**Aedes aegypti 5568881, Tumor protein D54**

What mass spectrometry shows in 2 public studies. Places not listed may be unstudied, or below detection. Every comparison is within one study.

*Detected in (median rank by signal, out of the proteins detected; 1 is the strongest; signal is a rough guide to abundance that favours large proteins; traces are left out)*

- Aag-2 cells  #10 of 1400 (1 study)
- Aag-2 cells (Aedes aegypti with Chikungunya virus)  #12 of 1300 (1 study)
- testis (Aedes aegypti with Wolbachia pipientis)  #400 of 2400 (1 study)

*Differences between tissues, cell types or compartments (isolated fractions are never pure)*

- Aedes aegypti; early embryo vs testis: 4.4× lower (n=3)